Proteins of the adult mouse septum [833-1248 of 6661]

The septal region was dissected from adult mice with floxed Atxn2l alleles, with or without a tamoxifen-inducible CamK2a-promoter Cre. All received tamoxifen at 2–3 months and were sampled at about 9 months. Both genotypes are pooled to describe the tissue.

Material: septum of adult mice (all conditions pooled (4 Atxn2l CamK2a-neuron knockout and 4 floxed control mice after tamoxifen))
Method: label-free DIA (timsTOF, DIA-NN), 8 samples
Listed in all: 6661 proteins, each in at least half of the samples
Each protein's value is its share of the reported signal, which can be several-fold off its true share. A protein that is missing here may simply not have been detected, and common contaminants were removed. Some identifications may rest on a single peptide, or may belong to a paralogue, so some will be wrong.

| Rank | Gene | Protein name | Abundance (ppm) | Detected in |
| --- | --- | --- | --- | --- |
| 833 | NIPSNAP2 |  | 240 | 8/8 |
| 834 | SLC8A1 |  | 240 | 8/8 |
| 835 | AHI1 |  | 240 | 8/8 |
| 836 | PRPSAP2 |  | 240 | 8/8 |
| 837 | ATP5PD |  | 240 | 8/8 |
| 838 | PRMT5 |  | 240 | 8/8 |
| 839 | MAPK10 |  | 240 | 8/8 |
| 840 | RAB5B |  | 240 | 8/8 |
| 841 | ACADM |  | 240 | 8/8 |
| 842 | POR |  | 240 | 8/8 |
| 843 | RPN2 |  | 240 | 8/8 |
| 844 | DCTN4 |  | 240 | 8/8 |
| 845 | SGIP1 |  | 240 | 8/8 |
| 846 | PFDN4 |  | 240 | 8/8 |
| 847 | PSMA2 |  | 240 | 8/8 |
| 848 | CNBP |  | 240 | 8/8 |
| 849 | PRDX2 |  | 240 | 8/8 |
| 850 | AGK |  | 240 | 8/8 |
| 851 | PPP1CA |  | 240 | 8/8 |
| 852 | NPTN |  | 230 | 8/8 |
| 853 | HGS |  | 230 | 8/8 |
| 854 | SNCB |  | 230 | 8/8 |
| 855 | MYO18A |  | 230 | 8/8 |
| 856 | FSCN1 |  | 230 | 8/8 |
| 857 | MESD |  | 230 | 8/8 |
| 858 | UBR4 |  | 230 | 8/8 |
| 859 | HSPA1L |  | 230 | 8/8 |
| 860 | VBP1 |  | 230 | 8/8 |
| 861 | PITPNB |  | 230 | 8/8 |
| 862 | TRIM2 |  | 230 | 8/8 |
| 863 | IQSEC1 |  | 230 | 8/8 |
| 864 | HPCAL1 |  | 230 | 8/8 |
| 865 | HNRNPLL |  | 230 | 8/8 |
| 866 | LINGO1 |  | 230 | 8/8 |
| 867 | PDXK |  | 230 | 8/8 |
| 868 | EPDR1 |  | 230 | 8/8 |
| 869 | PSMC3 |  | 230 | 8/8 |
| 870 | DTNA |  | 230 | 8/8 |
| 871 | PGD |  | 230 | 8/8 |
| 872 | CALB1 |  | 230 | 8/8 |
| 873 | HPCA |  | 230 | 8/8 |
| 874 | ANK3 |  | 230 | 8/8 |
| 875 | RPS5 |  | 230 | 8/8 |
| 876 | ANXA7 |  | 230 | 8/8 |
| 877 | PGP |  | 230 | 8/8 |
| 878 | PDE1B |  | 230 | 8/8 |
| 879 | FECH |  | 230 | 8/8 |
| 880 | CPNE4 |  | 230 | 8/8 |
| 881 | MAT2A |  | 230 | 8/8 |
| 882 | SNX6 |  | 230 | 8/8 |
| 883 | PPP1CC |  | 230 | 8/8 |
| 884 | NUCB1 |  | 230 | 8/8 |
| 885 | ARRB1 |  | 220 | 8/8 |
| 886 | NFU1 |  | 220 | 8/8 |
| 887 | KCNA2 |  | 220 | 8/8 |
| 888 | ARHGAP1 |  | 220 | 8/8 |
| 889 | FASN |  | 220 | 8/8 |
| 890 | SH3BGRL |  | 220 | 8/8 |
| 891 | NPTX1 |  | 220 | 8/8 |
| 892 | SRCIN1 |  | 220 | 8/8 |
| 893 | CDH13 |  | 220 | 8/8 |
| 894 | RANGAP1 |  | 220 | 8/8 |
| 895 | CSPG5 |  | 220 | 8/8 |
| 896 | ANKS1B |  | 220 | 8/8 |
| 897 | OXR1 |  | 220 | 8/8 |
| 898 | DNM3 |  | 220 | 8/8 |
| 899 | GRM5 |  | 220 | 8/8 |
| 900 | RAP2B |  | 220 | 8/8 |
| 901 | NDUFS6 |  | 220 | 7/8 |
| 902 | DBNL |  | 220 | 8/8 |
| 903 | CYB5R3 |  | 220 | 8/8 |
| 904 | MINK1 |  | 220 | 8/8 |
| 905 | TLN1 |  | 220 | 8/8 |
| 906 | FLNA |  | 220 | 8/8 |
| 907 | TINAGL1 |  | 220 | 8/8 |
| 908 | RPL37A |  | 220 | 8/8 |
| 909 | ENOPH1 |  | 220 | 8/8 |
| 910 | STAM |  | 220 | 8/8 |
| 911 | ANP32B |  | 220 | 8/8 |
| 912 | UBQLN2 |  | 220 | 8/8 |
| 913 | SNRPC |  | 220 | 8/8 |
| 914 | CD47 |  | 220 | 8/8 |
| 915 | NARS1 |  | 220 | 8/8 |
| 916 | PSMD11 |  | 210 | 8/8 |
| 917 | USP24 |  | 210 | 8/8 |
| 918 | CARHSP1 |  | 210 | 8/8 |
| 919 | PPM1H |  | 210 | 8/8 |
| 920 | RAD23A |  | 210 | 8/8 |
| 921 | U2AF2 |  | 210 | 8/8 |
| 922 | PSMD2 |  | 210 | 8/8 |
| 923 | CENPV |  | 210 | 8/8 |
| 924 | NDUFS8 |  | 210 | 8/8 |
| 925 | CYC1 |  | 210 | 8/8 |
| 926 | MAP1LC3A |  | 210 | 8/8 |
| 927 | CASK |  | 210 | 8/8 |
| 928 | AKR1B10 |  | 210 | 8/8 |
| 929 | EIF3D |  | 210 | 8/8 |
| 930 | HYOU1 |  | 210 | 8/8 |
| 931 | PDCD5 |  | 210 | 8/8 |
| 932 | PEPD |  | 210 | 8/8 |
| 933 | SYT7 |  | 210 | 8/8 |
| 934 | GRIPAP1 |  | 210 | 8/8 |
| 935 | MECP2 |  | 210 | 8/8 |
| 936 | PPFIA3 |  | 210 | 8/8 |
| 937 | CTBP1 |  | 210 | 8/8 |
| 938 | TOMM34 |  | 210 | 8/8 |
| 939 | FAHD2B |  | 210 | 8/8 |
| 940 | PAICS |  | 210 | 8/8 |
| 941 | HAS1 |  | 210 | 7/8 |
| 942 | CPLX1 |  | 210 | 8/8 |
| 943 | UBE2I |  | 210 | 8/8 |
| 944 | MAPK15 |  | 210 | 5/8 |
| 945 | GPS1 |  | 210 | 8/8 |
| 946 | CRK |  | 210 | 8/8 |
| 947 | DHX9 |  | 200 | 8/8 |
| 948 | LCMT1 |  | 200 | 8/8 |
| 949 | HOMER1 |  | 200 | 8/8 |
| 950 | EPN2 |  | 200 | 8/8 |
| 951 | RANBP1 |  | 200 | 8/8 |
| 952 | PSMC1 |  | 200 | 8/8 |
| 953 | LRPPRC |  | 200 | 8/8 |
| 954 | CELF2 |  | 200 | 8/8 |
| 955 | FKBP3 |  | 200 | 8/8 |
| 956 | PPP6R2 |  | 200 | 8/8 |
| 957 | CAPRIN1 |  | 200 | 8/8 |
| 958 | FUBP1 |  | 200 | 8/8 |
| 959 | PSMD3 |  | 200 | 8/8 |
| 960 | PHACTR1 |  | 200 | 8/8 |
| 961 | ACO1 |  | 200 | 8/8 |
| 962 | MYO6 |  | 200 | 8/8 |
| 963 | PHF5A |  | 200 | 8/8 |
| 964 | TPP2 |  | 200 | 8/8 |
| 965 | PRKCA |  | 200 | 8/8 |
| 966 | RHEB |  | 200 | 8/8 |
| 967 | ADAM22 |  | 200 | 8/8 |
| 968 | FAU |  | 200 | 8/8 |
| 969 | FGG |  | 200 | 8/8 |
| 970 | NCAN |  | 200 | 8/8 |
| 971 | PSMC4 |  | 200 | 8/8 |
| 972 | KCNJ10 |  | 200 | 8/8 |
| 973 | GLOD4 |  | 200 | 8/8 |
| 974 | TPD52 |  | 200 | 8/8 |
| 975 | NSFL1C |  | 200 | 8/8 |
| 976 | HADHA |  | 200 | 8/8 |
| 977 | WDR13 |  | 200 | 8/8 |
| 978 | CSNK2A1 |  | 200 | 8/8 |
| 979 | CLDN11 |  | 200 | 8/8 |
| 980 | DLG2 |  | 200 | 8/8 |
| 981 | TTC7B |  | 200 | 8/8 |
| 982 | KIF5B |  | 200 | 8/8 |
| 983 | MARCKSL1 |  | 200 | 8/8 |
| 984 | SAFB |  | 200 | 8/8 |
| 985 | STX6 |  | 200 | 8/8 |
| 986 | EIF2S1 |  | 200 | 8/8 |
| 987 | APP |  | 200 | 8/8 |
| 988 | PHB1 |  | 200 | 8/8 |
| 989 | NDUFB8 |  | 200 | 8/8 |
| 990 | CAPZA1 |  | 200 | 8/8 |
| 991 | TRAF3 |  | 200 | 8/8 |
| 992 | TARDBP |  | 200 | 8/8 |
| 993 | BLMH |  | 200 | 8/8 |
| 994 | KRT18 |  | 200 | 8/8 |
| 995 | MACF1 |  | 200 | 8/8 |
| 996 | PSAP |  | 200 | 8/8 |
| 997 | MINDY2 |  | 200 | 8/8 |
| 998 | PRXL2B |  | 190 | 8/8 |
| 999 | SERPINC1 |  | 190 | 8/8 |
| 1000 | LIN7C |  | 190 | 8/8 |
| 1001 | RPL36 |  | 190 | 8/8 |
| 1002 | PPP2CB |  | 190 | 8/8 |
| 1003 | LANCL2 |  | 190 | 8/8 |
| 1004 | PACS2 |  | 190 | 8/8 |
| 1005 | MYEF2 |  | 190 | 8/8 |
| 1006 | BTBD17 |  | 190 | 8/8 |
| 1007 | RUVBL2 |  | 190 | 8/8 |
| 1008 | RAP1GAP |  | 190 | 8/8 |
| 1009 | ETF1 |  | 190 | 8/8 |
| 1010 | GRIA1 |  | 190 | 8/8 |
| 1011 | YKT6 |  | 190 | 8/8 |
| 1012 | TMED10 |  | 190 | 8/8 |
| 1013 | UBA3 |  | 190 | 8/8 |
| 1014 | MPP2 |  | 190 | 8/8 |
| 1015 | ADD3 |  | 190 | 8/8 |
| 1016 | PABPC1 |  | 190 | 8/8 |
| 1017 | FABP3 |  | 190 | 8/8 |
| 1018 | DDX5 |  | 190 | 8/8 |
| 1019 | PREPL |  | 190 | 8/8 |
| 1020 | EIF3J |  | 190 | 8/8 |
| 1021 | PPP3CB |  | 190 | 8/8 |
| 1022 | CLINT1 |  | 190 | 8/8 |
| 1023 | CSDE1 |  | 190 | 8/8 |
| 1024 | CNN3 |  | 190 | 8/8 |
| 1025 | PRKAR1A |  | 190 | 8/8 |
| 1026 | CIRBP |  | 190 | 8/8 |
| 1027 | PPP5C |  | 190 | 8/8 |
| 1028 | PSMB5 |  | 190 | 8/8 |
| 1029 | CDV3 |  | 190 | 8/8 |
| 1030 | GMPS |  | 190 | 8/8 |
| 1031 | PYGM |  | 190 | 8/8 |
| 1032 | TRIM9 |  | 190 | 8/8 |
| 1033 | CORO2B |  | 190 | 8/8 |
| 1034 | RBM14 |  | 190 | 8/8 |
| 1035 | SMS |  | 190 | 8/8 |
| 1036 | RARS1 |  | 190 | 8/8 |
| 1037 | CDC42SE2 |  | 180 | 8/8 |
| 1038 | PRPSAP1 |  | 180 | 8/8 |
| 1039 | FXR2 |  | 180 | 8/8 |
| 1040 | GNA11 |  | 180 | 8/8 |
| 1041 | RIMS1 |  | 180 | 8/8 |
| 1042 | CYRIA |  | 180 | 8/8 |
| 1043 | EIF3A |  | 180 | 8/8 |
| 1044 | CNTNAP2 |  | 180 | 8/8 |
| 1045 | KCNA1 |  | 180 | 8/8 |
| 1046 | AK3 |  | 180 | 8/8 |
| 1047 | DECR1 |  | 180 | 8/8 |
| 1048 | PFDN1 |  | 180 | 8/8 |
| 1049 | SCN2A |  | 180 | 8/8 |
| 1050 | CYFIP1 |  | 180 | 8/8 |
| 1051 | GDA |  | 180 | 8/8 |
| 1052 | TOLLIP |  | 180 | 8/8 |
| 1053 | RPS21 |  | 180 | 8/8 |
| 1054 | AP3D1 |  | 180 | 8/8 |
| 1055 | RELL2 |  | 180 | 8/8 |
| 1056 | RMDN3 |  | 180 | 8/8 |
| 1057 | fam177a1 | Family with sequence similarity 177 member A1 | 180 | 8/8 |
| 1058 | DLGAP1 |  | 180 | 8/8 |
| 1059 | TOMM20 |  | 180 | 8/8 |
| 1060 | PALS2 |  | 180 | 8/8 |
| 1061 | DNM2 |  | 180 | 8/8 |
| 1062 | NCAM2 |  | 180 | 8/8 |
| 1063 | PSMB3 |  | 180 | 8/8 |
| 1064 | SBF1 |  | 180 | 8/8 |
| 1065 | AP1M1 |  | 180 | 8/8 |
| 1066 | ATL1 |  | 180 | 8/8 |
| 1067 | RPS15 |  | 180 | 8/8 |
| 1068 | HSPA12B |  | 180 | 8/8 |
| 1069 | CALU |  | 180 | 8/8 |
| 1070 | ACTR3B |  | 180 | 8/8 |
| 1071 | DDAH2 |  | 180 | 8/8 |
| 1072 | UBE2O |  | 170 | 8/8 |
| 1073 | PDE2A |  | 170 | 8/8 |
| 1074 | GSK3B |  | 170 | 8/8 |
| 1075 | PSMD7 |  | 170 | 8/8 |
| 1076 | DCTN3 |  | 170 | 8/8 |
| 1077 | EXOC7 |  | 170 | 8/8 |
| 1078 | RAB11B |  | 170 | 8/8 |
| 1079 | PPP2R5E |  | 170 | 8/8 |
| 1080 | HSD17B10 |  | 170 | 8/8 |
| 1081 | ASPSCR1 |  | 170 | 8/8 |
| 1082 | VPS45 |  | 170 | 8/8 |
| 1083 | GMPR |  | 170 | 8/8 |
| 1084 | SRP72 |  | 170 | 8/8 |
| 1085 | GAP43 |  | 170 | 8/8 |
| 1086 | MYH14 |  | 170 | 8/8 |
| 1087 | RAP2A |  | 170 | 8/8 |
| 1088 | KIF2A |  | 170 | 8/8 |
| 1089 | MAT2B |  | 170 | 8/8 |
| 1090 | COPS7A |  | 170 | 8/8 |
| 1091 | GDAP1 |  | 170 | 8/8 |
| 1092 | DGKG |  | 170 | 8/8 |
| 1093 | SEC31A |  | 170 | 8/8 |
| 1094 | GRM3 |  | 170 | 8/8 |
| 1095 | CIAPIN1 |  | 170 | 8/8 |
| 1096 | TPPP3 |  | 170 | 8/8 |
| 1097 | ESD |  | 170 | 8/8 |
| 1098 | EHD3 |  | 170 | 8/8 |
| 1099 | DCUN1D1 |  | 170 | 8/8 |
| 1100 | HARS1 |  | 170 | 8/8 |
| 1101 | KLC2 |  | 170 | 8/8 |
| 1102 | SLC4A10 |  | 170 | 8/8 |
| 1103 | BRSK1 |  | 170 | 8/8 |
| 1104 | HMGCS1 |  | 170 | 8/8 |
| 1105 | MAPRE1 |  | 170 | 8/8 |
| 1106 | NOP58 |  | 170 | 8/8 |
| 1107 | ARHGAP44 |  | 170 | 8/8 |
| 1108 | SOGA3 |  | 170 | 8/8 |
| 1109 | RAB23 |  | 170 | 8/8 |
| 1110 | TMX4 |  | 170 | 8/8 |
| 1111 | LYPLA2 |  | 170 | 8/8 |
| 1112 | MCU |  | 170 | 8/8 |
| 1113 | EIF4B |  | 170 | 8/8 |
| 1114 | BANF1 |  | 170 | 8/8 |
| 1115 | PURB |  | 170 | 8/8 |
| 1116 | RSPH4A |  | 170 | 8/8 |
| 1117 | NF1 |  | 170 | 8/8 |
| 1118 | INPP4A |  | 170 | 8/8 |
| 1119 | SIK3 |  | 170 | 8/8 |
| 1120 | LRRC57 |  | 170 | 8/8 |
| 1121 | NDUFB3 |  | 170 | 8/8 |
| 1122 | SFXN1 |  | 170 | 8/8 |
| 1123 | OLFM1 |  | 170 | 8/8 |
| 1124 | GNA13 |  | 170 | 8/8 |
| 1125 | FBXO2 |  | 170 | 8/8 |
| 1126 | INPP5A |  | 170 | 8/8 |
| 1127 | SH3GL3 |  | 160 | 8/8 |
| 1128 | WDR47 |  | 160 | 8/8 |
| 1129 | KIF1A |  | 160 | 8/8 |
| 1130 | PGM2L1 |  | 160 | 8/8 |
| 1131 | PSMD9 |  | 160 | 8/8 |
| 1132 | TXN2 |  | 160 | 8/8 |
| 1133 | LONP1 |  | 160 | 8/8 |
| 1134 | HSDL2 |  | 160 | 8/8 |
| 1135 | ADGRL1 |  | 160 | 8/8 |
| 1136 | HOOK3 |  | 160 | 8/8 |
| 1137 | RPL14 |  | 160 | 8/8 |
| 1138 | EIF4A3 |  | 160 | 8/8 |
| 1139 | DNAJB11 |  | 160 | 8/8 |
| 1140 | ACAN |  | 160 | 8/8 |
| 1141 | GNB5 |  | 160 | 8/8 |
| 1142 | MRAS |  | 160 | 8/8 |
| 1143 | RAB3D |  | 160 | 8/8 |
| 1144 | CASKIN1 |  | 160 | 8/8 |
| 1145 | KCTD16 |  | 160 | 8/8 |
| 1146 | FKBP8 |  | 160 | 8/8 |
| 1147 | PTPRN |  | 160 | 8/8 |
| 1148 | SBDS |  | 160 | 8/8 |
| 1149 | GRIN2B |  | 160 | 8/8 |
| 1150 | NDUFS3 |  | 160 | 8/8 |
| 1151 | CADM4 |  | 160 | 8/8 |
| 1152 | PFDN6 |  | 160 | 8/8 |
| 1153 | YBX1 |  | 160 | 8/8 |
| 1154 | MTX2 |  | 160 | 8/8 |
| 1155 | APPL1 |  | 160 | 8/8 |
| 1156 | IST1 |  | 160 | 8/8 |
| 1157 | SEC61B |  | 160 | 8/8 |
| 1158 | G6PD |  | 160 | 8/8 |
| 1159 | ACTR10 |  | 160 | 8/8 |
| 1160 | ALYREF |  | 160 | 8/8 |
| 1161 | CNDP2 |  | 160 | 8/8 |
| 1162 | SRSF7 |  | 160 | 8/8 |
| 1163 | NDUFA10 |  | 160 | 6/8 |
| 1164 | HINT1 |  | 160 | 8/8 |
| 1165 | EIF3I |  | 160 | 8/8 |
| 1166 | ERP29 |  | 160 | 8/8 |
| 1167 | PDE1A |  | 160 | 8/8 |
| 1168 | ADAP1 |  | 160 | 8/8 |
| 1169 | SNX1 |  | 160 | 8/8 |
| 1170 | AKAP7 |  | 160 | 7/8 |
| 1171 | MRPL16 |  | 160 | 5/8 |
| 1172 | SERPINH1 |  | 160 | 8/8 |
| 1173 | FSD1 |  | 160 | 8/8 |
| 1174 | NDUFS7 |  | 160 | 8/8 |
| 1175 | AK4P3 |  | 160 | 7/8 |
| 1176 | SNX4 |  | 160 | 8/8 |
| 1177 | MYCBP2 |  | 160 | 8/8 |
| 1178 | KRT8 |  | 160 | 8/8 |
| 1179 | RUVBL1 |  | 160 | 8/8 |
| 1180 | CCDC88A |  | 160 | 8/8 |
| 1181 | MADD |  | 150 | 8/8 |
| 1182 | COPB2 |  | 150 | 8/8 |
| 1183 | ACAA1 |  | 150 | 8/8 |
| 1184 | TRIM3 |  | 150 | 8/8 |
| 1185 | OPCML |  | 150 | 8/8 |
| 1186 | GNG7 |  | 150 | 8/8 |
| 1187 | ARF4 |  | 150 | 8/8 |
| 1188 | CHCHD3 |  | 150 | 8/8 |
| 1189 | SLC25A13 |  | 150 | 8/8 |
| 1190 | MTHFD1 |  | 150 | 8/8 |
| 1191 | LLGL1 |  | 150 | 8/8 |
| 1192 | ADSS2 |  | 150 | 8/8 |
| 1193 | XPNPEP1 |  | 150 | 8/8 |
| 1194 | MARK2 |  | 150 | 8/8 |
| 1195 | TPD52L2 |  | 150 | 8/8 |
| 1196 | EMD |  | 150 | 8/8 |
| 1197 | DBT |  | 150 | 8/8 |
| 1198 | VPS16 |  | 150 | 8/8 |
| 1199 | GARS1 |  | 150 | 8/8 |
| 1200 | ADAM23 |  | 150 | 8/8 |
| 1201 | AGL |  | 150 | 8/8 |
| 1202 | VTI1A |  | 150 | 8/8 |
| 1203 | LMNB2 |  | 150 | 8/8 |
| 1204 | MIX23 |  | 150 | 8/8 |
| 1205 | H2AC21 |  | 150 | 8/8 |
| 1206 | MACROD2 |  | 150 | 8/8 |
| 1207 | PNP |  | 150 | 8/8 |
| 1208 | PRRT3 |  | 150 | 8/8 |
| 1209 | GSTO1 |  | 150 | 8/8 |
| 1210 | ACSL6 |  | 150 | 8/8 |
| 1211 | RALB |  | 150 | 8/8 |
| 1212 | GET3 |  | 150 | 8/8 |
| 1213 | CKAP5 |  | 150 | 8/8 |
| 1214 | SNRPD1 |  | 150 | 8/8 |
| 1215 | ELFN2 |  | 150 | 8/8 |
| 1216 | ERMN |  | 150 | 8/8 |
| 1217 | OGT |  | 150 | 8/8 |
| 1218 | USO1 |  | 150 | 8/8 |
| 1219 | EHD1 |  | 150 | 8/8 |
| 1220 | OXSR1 |  | 150 | 8/8 |
| 1221 | TECR |  | 150 | 8/8 |
| 1222 | TIMM44 |  | 150 | 8/8 |
| 1223 | TRIO |  | 150 | 8/8 |
| 1224 | H1-5 |  | 150 | 8/8 |
| 1225 | GPRC5B |  | 150 | 8/8 |
| 1226 | KPNA4 |  | 150 | 8/8 |
| 1227 | WNK1 |  | 150 | 8/8 |
| 1228 | STMN2 |  | 150 | 8/8 |
| 1229 | PSMD13 |  | 150 | 8/8 |
| 1230 | CARTPT |  | 150 | 8/8 |
| 1231 | BRAF |  | 140 | 8/8 |
| 1232 | BECN1 |  | 140 | 8/8 |
| 1233 | SCAMP3 |  | 140 | 8/8 |
| 1234 | UFD1 |  | 140 | 8/8 |
| 1235 | ARFIP2 |  | 140 | 8/8 |
| 1236 | PAK3 |  | 140 | 8/8 |
| 1237 | NBEA |  | 140 | 8/8 |
| 1238 | TMEM65 |  | 140 | 8/8 |
| 1239 | VTA1 |  | 140 | 8/8 |
| 1240 | MMUT |  | 140 | 8/8 |
| 1241 | RPS26 |  | 140 | 8/8 |
| 1242 | SLC25A1 |  | 140 | 8/8 |
| 1243 | NADK2 |  | 140 | 8/8 |
| 1244 | PCLO |  | 140 | 8/8 |
| 1245 | RTRAF |  | 140 | 8/8 |
| 1246 | L1CAM |  | 140 | 8/8 |
| 1247 | MTAP |  | 140 | 8/8 |
| 1248 | RAB8B |  | 140 | 8/8 |